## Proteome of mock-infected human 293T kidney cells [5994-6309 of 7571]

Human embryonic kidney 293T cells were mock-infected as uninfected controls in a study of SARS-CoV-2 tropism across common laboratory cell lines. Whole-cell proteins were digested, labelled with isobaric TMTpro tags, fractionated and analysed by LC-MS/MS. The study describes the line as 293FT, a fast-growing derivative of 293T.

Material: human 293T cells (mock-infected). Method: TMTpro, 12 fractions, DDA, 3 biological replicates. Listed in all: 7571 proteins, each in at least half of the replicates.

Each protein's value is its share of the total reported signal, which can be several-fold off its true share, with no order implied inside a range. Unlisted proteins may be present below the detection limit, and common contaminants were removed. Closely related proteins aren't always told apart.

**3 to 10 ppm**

| Gene | Protein id | Name |
| --- | --- | --- |
| A2ML1 | A8K2U0 | Alpha-2-macroglobulin-like protein 1 |
| ABHD15 | Q6UXT9 | Protein ABHD15 |
| ABHD17B | Q5VST6 | Alpha/beta hydrolase domain-containing protein 17B |
| AGXT | P21549 | Alanine--glyoxylate aminotransferase |
| AKAP11 | Q9UKA4 | A-kinase anchor protein 11 |
| ANKRD11 | Q6UB99 | Ankyrin repeat domain-containing protein 11 |
| AP3S2 | P59780 | AP-3 complex subunit sigma-2 |
| APEX2 | Q9UBZ4 | DNA-(apurinic or apyrimidinic site) endonuclease 2 |
| ARHGAP29 | Q52LW3 | Rho GTPase-activating protein 29 |
| ARHGEF40 | Q8TER5 | Rho guanine nucleotide exchange factor 40 |
| ARL13B | Q3SXY8 | ADP-ribosylation factor-like protein 13B |
| ARRB2 | P32121 | Beta-arrestin-2 |
| BCL2L1 | Q07817 | Bcl-2-like protein 1 |
| BPGM | P07738 | Bisphosphoglycerate mutase |
| BRD9 | Q9H8M2 | Bromodomain-containing protein 9 |
| BRF1 | Q92994 | Transcription factor IIIB 90 kDa subunit |
| BRIP1 | Q9BX63 | Fanconi anemia group J protein |
| C1GALT1 | Q9NS00 | Glycoprotein-N-acetylgalactosamine 3-beta-galactosyltransferase 1 |
| C2CD2L | O14523 | Phospholipid transfer protein C2CD2L |
| CBR3 | O75828 | Carbonyl reductase [NADPH] 3 |
| CD38 | P28907 | ADP-ribosyl cyclase/cyclic ADP-ribose hydrolase 1 |
| CDK10 | Q15131 | Cyclin-dependent kinase 10 |
| CELF2 | O95319 | CUGBP Elav-like family member 2 |
| CEP97 | Q8IW35 | Centrosomal protein of 97 kDa |
| CES3 | Q6UWW8 | Carboxylesterase 3 |
| CIAO3 | Q9H6Q4 | Cytosolic iron-sulfur assembly component 3 |
| CLEC16A | Q2KHT3 | Protein CLEC16A |
| COMMD6 | Q7Z4G1 | COMM domain-containing protein 6 |
| CPM | P14384 | Carboxypeptidase M |
| CRYBG3 | Q68DQ2 | Very large A-kinase anchor protein |
| CYFIP2 | Q96F07 | Cytoplasmic FMR1-interacting protein 2 |
| DCAF6 | Q58WW2 | DDB1- and CUL4-associated factor 6 |
| DHDDS | Q86SQ9 | Dehydrodolichyl diphosphate synthase complex subunit DHDDS |
| DNAJB9 | Q9UBS3 | DnaJ homolog subfamily B member 9 |
| DNM1 | Q05193 | Dynamin-1 |
| DNM3 | Q9UQ16 | Dynamin-3 |
| DTNB | O60941 | Dystrobrevin beta |
| E2F5 | Q15329 | Transcription factor E2F5 |
| EAPP | Q56P03 | E2F-associated phosphoprotein |
| EFHD1 | Q9BUP0 | EF-hand domain-containing protein D1 |
| EML3 | Q32P44 | Echinoderm microtubule-associated protein-like 3 |
| ENDOD1 | O94919 | Endonuclease domain-containing 1 protein |
| ERF | P50548 | ETS domain-containing transcription factor ERF |
| FAM210B | Q96KR6 | Protein FAM210B, mitochondrial |
| FASTKD1 | Q53R41 | FAST kinase domain-containing protein 1, mitochondrial |
| FBXO2 | Q9UK22 | F-box only protein 2 |
| GATAD1 | Q8WUU5 | GATA zinc finger domain-containing protein 1 |
| GDAP2 | Q9NXN4 | Ganglioside-induced differentiation-associated protein 2 |
| GK5 | Q6ZS86 | Glycerol kinase 5 |
| GOLGA8A | A7E2F4 | Golgin subfamily A member 8A |
| GPBP1 | Q86WP2 | Vasculin |
| GPC1 | P35052 | Glypican-1 |
| GUCY1B1 | Q02153 | Guanylate cyclase soluble subunit beta-1 |
| HAUS7 | Q99871 | HAUS augmin-like complex subunit 7 |
| HIPK1 | Q86Z02 | Homeodomain-interacting protein kinase 1 |
| HOMER3 | Q9NSC5 | Homer protein homolog 3 |
| HOXA11 | P31270 | Homeobox protein Hox-A11 |
| IFT70B | Q8N4P2 | Intraflagellar transport protein 70B |
| ING2 | Q9H160 | Inhibitor of growth protein 2 |
| JMJD4 | Q9H9V9 | 2-oxoglutarate and iron-dependent oxygenase JMJD4 |
| KAT5 | Q92993 | Histone acetyltransferase KAT5 |
| KBTBD2 | Q8IY47 | Kelch repeat and BTB domain-containing protein 2 |
| KBTBD4 | Q9NVX7 | Kelch repeat and BTB domain-containing protein 4 |
| KCMF1 | Q9P0J7 | E3 ubiquitin-protein ligase KCMF1 |
| KDM2B | Q8NHM5 | Lysine-specific demethylase 2B |
| KIAA1217 | Q5T5P2 | Sickle tail protein homolog |
| KIF13A | Q9H1H9 | Kinesin-like protein KIF13A |
| KIF5C | O60282 | Kinesin heavy chain isoform 5C |
| KLB | Q86Z14 | Beta-klotho |
| KRT19 | P08727 | Keratin, type I cytoskeletal 19 |
| LAMC2 | Q13753 | Laminin subunit gamma-2 |
| LDLR | P01130 | Low-density lipoprotein receptor |
| LIG4 | P49917 | DNA ligase 4 |
| LIN54 | Q6MZP7 | Protein lin-54 homolog |
| LRCH4 | O75427 | Leucine-rich repeat and calponin homology domain-containing protein 4 |
| LRP5 | O75197 | Low-density lipoprotein receptor-related protein 5 |
| LRRC14 | Q15048 | Leucine-rich repeat-containing protein 14 |
| MAFF | Q9ULX9 | Transcription factor MafF |
| MAP9 | Q49MG5 | Microtubule-associated protein 9 |
| MAPKAPK3 | Q16644 | MAP kinase-activated protein kinase 3 |
| MAPKAPK5 | Q8IW41 | MAP kinase-activated protein kinase 5 |
| MCM8 | Q9UJA3 | DNA helicase MCM8 |
| MEF2D | Q14814 | Myocyte-specific enhancer factor 2D |
| MLLT1 | Q03111 | Protein ENL |
| MON1B | Q7L1V2 | Vacuolar fusion protein MON1 homolog B |
| MRM2 | Q9UI43 | rRNA methyltransferase 2, mitochondrial |
| MT-ND4 | P03905 | NADH-ubiquinone oxidoreductase chain 4 |
| MTFMT | Q96DP5 | Methionyl-tRNA formyltransferase, mitochondrial |
| NADSYN1 | Q6IA69 | Glutamine-dependent NAD(+) synthetase |
| NCCRP1 | Q6ZVX7 | F-box only protein 50 |
| NDUFB8 | O95169 | NADH dehydrogenase [ubiquinone] 1 beta subcomplex subunit 8, mitochondrial |
| NFATC2 | Q13469 | Nuclear factor of activated T-cells, cytoplasmic 2 |
| NFKBIB | Q15653 | NF-kappa-B inhibitor beta |
| NPAT | Q14207 | Protein NPAT |
| NR2F2 | P24468 | COUP transcription factor 2 |
| NSMAF | Q92636 | Protein FAN |
| NUDT10 | Q8NFP7 | Diphosphoinositol polyphosphate phosphohydrolase 3-alpha |
| ODF2 | Q5BJF6 | Outer dense fiber protein 2 |
| OSBPL6 | Q9BZF3 | Oxysterol-binding protein-related protein 6 |
| P2RX4 | Q99571 | P2X purinoceptor 4 |
| PCIF1 | Q9H4Z3 | mRNA (2'-O-methyladenosine-N(6)-)-methyltransferase |
| PCSK6 | P29122 | Proprotein convertase subtilisin/kexin type 6 |
| PDCD7 | Q8N8D1 | Programmed cell death protein 7 |
| PHLDB1 | Q86UU1 | Pleckstrin homology-like domain family B member 1 |
| PIKFYVE | Q9Y2I7 | 1-phosphatidylinositol 3-phosphate 5-kinase |
| PLA2G4A | P47712 | Cytosolic phospholipase A2 |
| PLCB1 | Q9NQ66 | 1-phosphatidylinositol 4,5-bisphosphate phosphodiesterase beta-1 |
| PLCH1 | Q4KWH8 | 1-phosphatidylinositol 4,5-bisphosphate phosphodiesterase eta-1 |
| PLEKHA1 | Q9HB21 | Pleckstrin homology domain-containing family A member 1 |
| PNMA1 | Q8ND90 | Paraneoplastic antigen Ma1 |
| POLE2 | P56282 | DNA polymerase epsilon subunit 2 |
| POLE4 | Q9NR33 | DNA polymerase epsilon subunit 4 |
| POLR3H | Q9Y535 | DNA-directed RNA polymerase III subunit RPC8 |
| POLR3K | Q9Y2Y1 | DNA-directed RNA polymerase III subunit RPC10 |
| PPCDC | Q96CD2 | Phosphopantothenoylcysteine decarboxylase |
| PRNP | P04156 | Major prion protein |
| PROCR | Q9UNN8 | Endothelial protein C receptor |
| PUSL1 | Q8N0Z8 | tRNA pseudouridine synthase-like 1 |
| RAB39B | Q96DA2 | Ras-related protein Rab-39B |
| RAD9A | Q99638 | Cell cycle checkpoint control protein RAD9A |
| RAP2A | P10114 | Ras-related protein Rap-2a |
| RAPH1 | Q70E73 | Ras-associated and pleckstrin homology domains-containing protein 1 |
| RASSF7 | Q02833 | Ras association domain-containing protein 7 |
| RCOR2 | Q8IZ40 | REST corepressor 2 |
| RELN | P78509 | Reelin |
| RETREG2 | Q8NC44 | Reticulophagy regulator 2 |
| RFFL | Q8WZ73 | E3 ubiquitin-protein ligase rififylin |
| RHOF | Q9HBH0 | Rho-related GTP-binding protein RhoF |
| RNASET2 | O00584 | Ribonuclease T2 |
| RNF141 | Q8WVD5 | RING finger protein 141 |
| RNF170 | Q96K19 | E3 ubiquitin-protein ligase RNF170 |
| RPS4Y1 | P22090 | Small ribosomal subunit protein eS4, Y isoform 1 |
| RUSC1 | Q9BVN2 | AP-4 complex accessory subunit RUSC1 |
| RXRA | P19793 | Retinoic acid receptor RXR-alpha |
| SCAI | Q8N9R8 | Protein SCAI |
| SCAP | Q12770 | Sterol regulatory element-binding protein cleavage-activating protein |
| SELENOT | P62341 | Thioredoxin reductase-like selenoprotein T |
| SEMA4C | Q9C0C4 | Semaphorin-4C |
| SEPHS2 | Q99611 | Selenide, water dikinase 2 |
| SEPSECS | Q9HD40 | O-phosphoseryl-tRNA(Sec) selenium transferase |
| SERPING1 | P05155 | Plasma protease C1 inhibitor |
| SGPP1 | Q9BX95 | Sphingosine-1-phosphate phosphatase 1 |
| SH2B1 | Q9NRF2 | SH2B adapter protein 1 |
| SLC25A16 | P16260 | Solute carrier family 25 member 16 |
| SLC26A6 | Q9BXS9 | Solute carrier family 26 member 6 |
| SLC27A3 | Q5K4L6 | Long-chain fatty acid transport protein 3 |
| SLC43A1 | O75387 | Large neutral amino acids transporter small subunit 3 |
| SLC44A1 | Q8WWI5 | Choline transporter-like protein 1 |
| SNX25 | Q9H3E2 | Sorting nexin-25 |
| SOX2 | P48431 | Transcription factor SOX-2 |
| SPC24 | Q8NBT2 | Kinetochore protein Spc24 |
| SREBF1 | P36956 | Sterol regulatory element-binding protein 1 |
| STARD3NL | O95772 | STARD3 N-terminal-like protein |
| STX16 | O14662 | Syntaxin-16 |
| STXBP5 | Q5T5C0 | Syntaxin-binding protein 5 |
| TACC2 | O95359 | Transforming acidic coiled-coil-containing protein 2 |
| TADA1 | Q96BN2 | Transcriptional adapter 1 |
| TAOK3 | Q9H2K8 | Serine/threonine-protein kinase TAO3 |
| TBC1D20 | Q96BZ9 | TBC1 domain family member 20 |
| TBC1D22B | Q9NU19 | TBC1 domain family member 22B |
| TBCK | Q8TEA7 | TBC domain-containing protein kinase-like protein |
| TBPL1 | P62380 | TATA box-binding protein-like 1 |
| TGFBR2 | P37173 | TGF-beta receptor type-2 |
| TGFBRAP1 | Q8WUH2 | Transforming growth factor-beta receptor-associated protein 1 |
| THTPA | Q9BU02 | Thiamine-triphosphatase |
| TJAP1 | Q5JTD0 | Tight junction-associated protein 1 |
| TMEM131L | A2VDJ0 | Transmembrane protein 131-like |
| TMEM181 | Q9P2C4 | Transmembrane protein 181 |
| TMEM68 | Q96MH6 | DGAT1/2-independent enzyme synthesizing storage lipids |
| TMEM9B | Q9NQ34 | Transmembrane protein 9B |
| TMOD1 | P28289 | Tropomodulin-1 |
| TNIP1 | Q15025 | TNFAIP3-interacting protein 1 |
| TNRC6A | Q8NDV7 | Trinucleotide repeat-containing gene 6A protein |
| TRIM38 | O00635 | E3 ubiquitin-protein ligase TRIM38 |
| TRIM65 | Q6PJ69 | E3 ubiquitin-protein ligase TRIM65 |
| TRIM9 | Q9C026 | E3 ubiquitin-protein ligase TRIM9 |
| TSC22D1 | Q15714 | TSC22 domain family protein 1 |
| TUT1 | Q9H6E5 | Speckle targeted PIP5K1A-regulated poly(A) polymerase |
| UBE3D | Q7Z6J8 | E3 ubiquitin-protein ligase E3D |
| UBIAD1 | Q9Y5Z9 | UbiA prenyltransferase domain-containing protein 1 |
| UNC13B | O14795 | Protein unc-13 homolog B |
| VMA22 | Q96NT0 | Vacuolar ATPase assembly protein VMA22 |
| VPS13D | Q5THJ4 | Intermembrane lipid transfer protein VPS13D |
| ZBTB14 | O43829 | Zinc finger and BTB domain-containing protein 14 |
| ZBTB8OS | Q8IWT0 | Protein archease |
| ZC3H3 | Q8IXZ2 | Zinc finger CCCH domain-containing protein 3 |
| ZCCHC9 | Q8N567 | Zinc finger CCHC domain-containing protein 9 |
| ZFAND5 | O76080 | AN1-type zinc finger protein 5 |
| ZFYVE26 | Q68DK2 | Zinc finger FYVE domain-containing protein 26 |
| ZNF319 | Q9P2F9 | Zinc finger protein 319 |
| ZSCAN29 | Q8IWY8 | Zinc finger and SCAN domain-containing protein 29 |

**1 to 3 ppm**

| Gene | Accession | Description |
| --- | --- | --- |
| ACTR3B | Q9P1U1 | Actin-related protein 3B |
| AKT1 | P31749 | RAC-alpha serine/threonine-protein kinase |
| ALDH1L2 | Q3SY69 | Mitochondrial 10-formyltetrahydrofolate dehydrogenase |
| ALG3 | Q92685 | Dol-P-Man:Man(5)GlcNAc(2)-PP-Dol alpha-1,3-mannosyltransferase |
| ALKBH4 | Q9NXW9 | Alpha-ketoglutarate-dependent dioxygenase alkB homolog 4 |
| ALKBH8 | Q96BT7 | tRNA (carboxymethyluridine(34)-5-O)-methyltransferase ALKBH8 |
| ALS2 | Q96Q42 | Alsin |
| AMIGO2 | Q86SJ2 | Amphoterin-induced protein 2 |
| ANKRD50 | Q9ULJ7 | Ankyrin repeat domain-containing protein 50 |
| ANTKMT | Q9BQD7 | Adenine nucleotide translocase lysine N-methyltransferase |
| AP1S3 | Q96PC3 | AP-1 complex subunit sigma-3 |
| ARB2A | Q8WUF8 | Cotranscriptional regulator ARB2A |
| ARHGAP11A | Q6P4F7 | Rho GTPase-activating protein 11A |
| ASAP3 | Q8TDY4 | Arf-GAP with SH3 domain, ANK repeat and PH domain-containing protein 3 |
| ASNSD1 | Q9NWL6 | Asparagine synthetase domain-containing protein 1 |
| ATG101 | Q9BSB4 | Autophagy-related protein 101 |
| ATXN7L3B | Q96GX2 | Ataxin-7-like protein 3B |
| BCL2L12 | Q9HB09 | Bcl-2-like protein 12 |
| BRAF | P15056 | Serine/threonine-protein kinase B-raf |
| C4A | P0C0L4 | Complement C4-A |
| CAPN5 | O15484 | Calpain-5 |
| CASZ1 | Q86V15 | Zinc finger protein castor homolog 1 |
| CCDC127 | Q96BQ5 | Coiled-coil domain-containing protein 127 |
| CCDC85C | A6NKD9 | Coiled-coil domain-containing protein 85C |
| CD99 | P14209 | CD99 antigen |
| CHPF2 | Q9P2E5 | Chondroitin sulfate glucuronyltransferase |
| CKM | P06732 | Creatine kinase M-type |
| CLTCL1 | P53675 | Clathrin heavy chain 2 |
| COMTD1 | Q86VU5 | Catechol O-methyltransferase domain-containing protein 1 |
| COX18 | Q8N8Q8 | Cytochrome c oxidase assembly protein COX18, mitochondrial |
| CRACD | Q6ZU35 | Capping protein-inhibiting regulator of actin dynamics |
| CREB1 | P16220 | Cyclic AMP-responsive element-binding protein 1 |
| CRMP1 | Q14194 | Dihydropyrimidinase-related protein 1 |
| CRY2 | Q49AN0 | Cryptochrome-2 |
| CYB561A3 | Q8NBI2 | Lysosomal membrane ascorbate-dependent ferrireductase CYB561A3 |
| DMXL2 | Q8TDJ6 | DmX-like protein 2 |
| DNAH10 | Q8IVF4 | Dynein axonemal heavy chain 10 |
| DOCK9 | Q9BZ29 | Dedicator of cytokinesis protein 9 |
| DPY19L3 | Q6ZPD9 | Protein C-mannosyl-transferase DPY19L3 |
| E2F6 | O75461 | Transcription factor E2F6 |
| EPHA4 | P54764 | Ephrin type-A receptor 4 |
| EXT1 | Q16394 | Exostosin-1 |
| FAM234A | Q9H0X4 | Protein FAM234A |
| FASTK | Q14296 | Fas-activated serine/threonine kinase |
| FBXO44 | Q9H4M3 | F-box only protein 44 |
| FBXW8 | Q8N3Y1 | F-box/WD repeat-containing protein 8 |
| FGFR3 | P22607 | Fibroblast growth factor receptor 3 |
| FHIP1B | Q8N612 | FHF complex subunit HOOK-interacting protein 1B |
| FOXA1 | P55317 | Hepatocyte nuclear factor 3-alpha |
| FREM2 | Q5SZK8 | FRAS1-related extracellular matrix protein 2 |
| G6PC3 | Q9BUM1 | Glucose-6-phosphatase 3 |
| GJC1 | P36383 | Gap junction gamma-1 protein |
| GLT8D1 | Q68CQ7 | Glycosyltransferase 8 domain-containing protein 1 |
| GTPBP2 | Q9BX10 | GTP-binding protein 2 |
| HSF2 | Q03933 | Heat shock factor protein 2 |
| HYCC1 | Q9BYI3 | Hyccin |
| INPP5F | Q9Y2H2 | Phosphatidylinositide phosphatase SAC2 |
| JCAD | Q9P266 | Junctional cadherin 5-associated protein |
| JUND | P17535 | Transcription factor JunD |
| KIAA0753 | Q2KHM9 | Protein moonraker |
| KLHDC2 | Q9Y2U9 | Kelch domain-containing protein 2 |
| LHPP | Q9H008 | Phospholysine phosphohistidine inorganic pyrophosphate phosphatase |
| LSM1 | O15116 | U6 snRNA-associated Sm-like protein LSm1 |
| LYRM1 | O43325 | LYR motif-containing protein 1 |
| MADD | Q8WXG6 | MAP kinase-activating death domain protein |
| MANEA | Q5SRI9 | Glycoprotein endo-alpha-1,2-mannosidase |
| METTL5 | Q9NRN9 | rRNA N(6)-adenosine-methyltransferase METTL5 |
| MICAL2 | O94851 | [F-actin]-monooxygenase MICAL2 |
| MMADHC | Q9H3L0 | Cobalamin trafficking protein CblD |
| MMP14 | P50281 | Matrix metalloproteinase-14 |
| MRTFA | Q969V6 | Myocardin-related transcription factor A |
| MSANTD2 | Q6P1R3 | Myb/SANT-like DNA-binding domain-containing protein 2 |
| MTFR1L | Q9H019 | Mitochondrial fission regulator 1-like |
| NCK2 | O43639 | Cytoplasmic protein NCK2 |
| NCOA4 | Q13772 | Nuclear receptor coactivator 4 |
| NEO1 | Q92859 | Neogenin |
| NFIC | P08651 | Nuclear factor 1 C-type |
| NOTCH3 | Q9UM47 | Neurogenic locus notch homolog protein 3 |
| NR2F1 | P10589 | COUP transcription factor 1 |
| NSUN6 | Q8TEA1 | tRNA (cytosine(72)-C(5))-methyltransferase NSUN6 |
| PACS1 | Q6VY07 | Phosphofurin acidic cluster sorting protein 1 |
| PAQR7 | Q86WK9 | Membrane progestin receptor alpha |
| PARP12 | Q9H0J9 | Protein mono-ADP-ribosyltransferase PARP12 |
| PBX1 | P40424 | Pre-B-cell leukemia transcription factor 1 |
| PGPEP1 | Q9NXJ5 | Pyroglutamyl-peptidase 1 |
| PLD6 | Q8N2A8 | Mitochondrial cardiolipin hydrolase |
| PMS2 | P54278 | Mismatch repair endonuclease PMS2 |
| PPFIA3 | O75145 | Liprin-alpha-3 |
| PPM1L | Q5SGD2 | Protein phosphatase 1L |
| PRPF18 | Q99633 | Pre-mRNA-splicing factor 18 |
| PXK | Q7Z7A4 | PX domain-containing protein kinase-like protein |
| RAC3 | P60763 | Ras-related C3 botulinum toxin substrate 3 |
| RAD51 | Q06609 | DNA repair protein RAD51 homolog 1 |
| RMDN2 | Q96LZ7 | Regulator of microtubule dynamics protein 2 |
| RMI1 | Q9H9A7 | RecQ-mediated genome instability protein 1 |
| RNF220 | Q5VTB9 | E3 ubiquitin-protein ligase RNF220 |
| SCNM1 | Q9BWG6 | Sodium channel modifier 1 |
| SHROOM2 | Q13796 | Protein Shroom2 |
| SKI | P12755 | Ski oncogene |
| SLC25A21 | Q9BQT8 | Mitochondrial 2-oxodicarboxylate carrier |
| SNAPIN | O95295 | SNARE-associated protein Snapin |
| SNCB | Q16143 | Beta-synuclein |
| SORBS1 | Q9BX66 | Sorbin and SH3 domain-containing protein 1 |
| SOS1 | Q07889 | Son of sevenless homolog 1 |
| SQOR | Q9Y6N5 | Sulfide:quinone oxidoreductase, mitochondrial |
| STK16 | O75716 | Serine/threonine-protein kinase 16 |
| STXBP6 | Q8NFX7 | Syntaxin-binding protein 6 |
| SYS1 | Q8N2H4 | Protein SYS1 homolog |
| TANC1 | Q9C0D5 | Protein TANC1 |
| TLCD4 | Q96MV1 | TLC domain-containing protein 4 |
| TMBIM1 | Q969X1 | Protein lifeguard 3 |
| TPBG | Q13641 | Trophoblast glycoprotein |
| TSPAN15 | O95858 | Tetraspanin-15 |
| UBE2L5 | A0A1B0GUS4 | Ubiquitin-conjugating enzyme E2 L5 |
| UCK1 | Q9HA47 | Uridine-cytidine kinase 1 |
| UPRT | Q96BW1 | Uracil phosphoribosyltransferase homolog |
| VHL | P40337 | von Hippel-Lindau disease tumor suppressor |
| VKORC1L1 | Q8N0U8 | Vitamin K epoxide reductase complex subunit 1-like protein 1 |
| VPS8 | Q8N3P4 | Vacuolar protein sorting-associated protein 8 homolog |
| WDR89 | Q96FK6 | WD repeat-containing protein 89 |
| ZDHHC18 | Q9NUE0 | Palmitoyltransferase ZDHHC18 |
| ZDHHC20 | Q5W0Z9 | Palmitoyltransferase ZDHHC20 |
| ZFAND1 | Q8TCF1 | AN1-type zinc finger protein 1 |
| ZNF275 | Q9NSD4 | Zinc finger protein 275 |
| ZNF711 | Q9Y462 | Zinc finger protein 711 |